## map2k4a mitogen-activated protein kinase kinase in Danio rerio

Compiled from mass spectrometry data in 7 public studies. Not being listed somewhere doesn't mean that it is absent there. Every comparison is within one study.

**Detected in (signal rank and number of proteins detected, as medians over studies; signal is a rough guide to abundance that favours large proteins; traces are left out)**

  embryo  no. 1300 of 7700 (1 study)
  ventricle  no. 1600 of 5000 (1 study)
  atrium  no. 2000 of 5300 (1 study)
  sperm  no. 1900 of 4700 (1 study)
  liver  no. 2000 of 5200 (1 study)
  PAC2 cells  no. 3000 of 6400 (1 study)
  larva  no. 3000 of 6000 (1 study)
  larval trunk  no. 3200 of 5700 (1 study)